== RGD1560212 N-terminal amino-acid N(alpha)-acetyltransferase NatA, Rattus norvegicus ==

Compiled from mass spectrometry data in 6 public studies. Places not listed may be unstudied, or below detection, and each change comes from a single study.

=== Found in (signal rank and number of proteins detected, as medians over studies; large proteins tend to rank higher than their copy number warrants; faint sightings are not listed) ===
- NR8383 cells: no. 1400 of 6000 (1 study)
- heart primordium: no. 2900 of 7200 (1 study)
- heart left ventricle: no. 2000 of 3300 (1 study)
- primitive heart tube: no. 3200 of 7100 (1 study)
- heart: no. 3200 of 5700 (2 studies, 3000 to 3300)
- frontal cortex: no. 3200 of 4800 (1 study)